**Intracellular polar metabolites of human 786-M2A metastatic renal carcinoma cells grown in Plasmax**

786-M2A is a metastatic derivative of the clear cell renal carcinoma line 786-O, obtained by selecting cells that metastasise in mice; like its parent it lacks functional VHL. Cells were grown in the plasma-like medium Plasmax with a small amount of fetal bovine serum. Polar metabolites were extracted with cold methanol–acetonitrile–water scaled to cell number and measured by HILIC LC-MS.

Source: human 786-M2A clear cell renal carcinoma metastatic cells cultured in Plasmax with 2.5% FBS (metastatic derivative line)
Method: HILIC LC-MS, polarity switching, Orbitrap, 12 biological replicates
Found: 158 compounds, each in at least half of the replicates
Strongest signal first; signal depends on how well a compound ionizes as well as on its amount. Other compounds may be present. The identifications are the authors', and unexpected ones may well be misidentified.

rank	name
1	Creatine
2	Glycerophosphocholine
3	Carnitine
4	Proline
5	Glutamic acid
6	Phosphocholine
7	CAR 2:0
8	Taurine
9	Betaine
10	Citric acid
11	Malic acid
12	Creatinine
13	Glutathione
14	Aspartic acid
15	Pantothenic acid
16	Glutamine
17	2-Oxoglutaric acid
18	Orotidine
19	Choline
20	Lactic acid
21	CAR 4:0
22	Leucine
23	2-Hydroxyglutaric acid
24	Histidine
25	Isoleucine
26	CAR 3:0
27	Gluconic acid
28	Valine
29	Pyroglutamic acid
30	Uric acid
31	Inositol
32	N-Acetylserine
33	Citrulline
34	Glycerophosphoethanolamine
35	Tryptophan
36	Phenylalanine
37	Orotic acid
38	Alanine
39	ATP
40	beta-Citrylglutamic acid
41	NAD+
42	Threonine
43	UDP-N-acetylglucosamine
44	Arginine
45	Tyrosine
46	Fumaric acid
47	Aconitic acid
48	S-Adenosylmethionine
49	Ophthalmic acid
50	Methionine
51	UTP
52	UDP-glucose
53	Thiamine
54	ADP
55	Dihydroxyacetone phosphate
56	Dihydroorotic acid
57	Methylmalonylcarnitine or Succinylcarnitine
58	beta-Alanine
59	Glucose
60	2-Phosphoglyceric acid or 3-Phosphoglyceric acid
61	Methylhistidine
62	N-Acetylglutamic acid
63	CAR 5:0
64	Lysine
65	UDP
66	Succinic acid
67	Asparagine
68	4-Hydroxyproline
69	Pyruvic acid
70	Deoxycarnitine
71	N-Carbamoylaspartic acid
72	Glycerol 3-phosphate
73	N-Acetylmethionine
74	Cyclic ADP-ribose
75	Fructose bisphosphate
76	5'-Methylthioadenosine
77	AMP
78	Glyceraldehyde 3-phosphate
79	Adenosine
80	Glucose 6-phosphate
81	N-Acetylneuraminic acid
82	Xanthine
83	N-Acetylalanine
84	CTP
85	Phosphoenolpyruvic acid
86	Cysteinylglycine
87	CDP-choline
88	N-Acetylhistidine
89	GTP
90	Serine
91	Carnosine
92	Phosphoethanolamine
93	GDP
94	CMP-N-acetylneuraminic acid
95	Glucuronic acid
96	Dimethylarginine
97	Fructose 6-phosphate
98	Malonic acid
99	Pentose phosphate
100	S-Adenosylhomocysteine
101	Aminoadipic acid
102	CDP
103	UMP
104	Deoxycytidine
105	N6,N6,N6-Trimethyllysine
106	Ketoleucine or Ketoisoleucine
107	Glycine
108	5-Aminolevulinic acid
109	Cytidine
110	Cytosine
111	CAR 6:0
112	gamma-Glutamylglutamic acid
113	dTTP
114	Acetyl-CoA
115	CDP-ethanolamine
116	N-Acetylglutamine
117	Glutathione disulfide
118	N-Acetylhexosamine phosphate
119	Deoxyribose 5-phosphate
120	NADPH
121	Hypoxanthine
122	4-Hydroxyphenyllactic acid
123	GMP
124	4-Guanidinobutanoic acid
125	NADP+
126	ADP-ribose
127	Ornithine
128	Homoarginine
129	CAR 18:0
130	Glucose 1-phosphate
131	CAR 3:0;DC
132	GDP-glucose
133	Hypotaurine
134	6-Phosphogluconic acid
135	FAD
136	Guanosine
137	Uridine
138	CMP
139	S-Succinylglutathione
140	S-Lactoylglutathione
141	Inosine
142	NADH
143	epsilon-(gamma-Glutamyl)lysine
144	Deoxyadenosine
145	Sedoheptulose 7-phosphate
146	IMP
147	AICAR
148	Cysteic acid
149	cAMP
150	Methionine sulfoxide
151	gamma-Glutamylcysteine
152	dCTP
153	Mevalonate 5-pyrophosphate
154	Argininosuccinic acid
155	CAR 14:0
156	N-Acetylarginine
157	dATP
158	S-(2-Succinyl)cysteine

Creatine leads, with glycerophosphocholine in second place ahead of carnitine, proline and glutamate. Choline-containing head-group metabolites (glycerophosphocholine and phosphocholine) are prominent.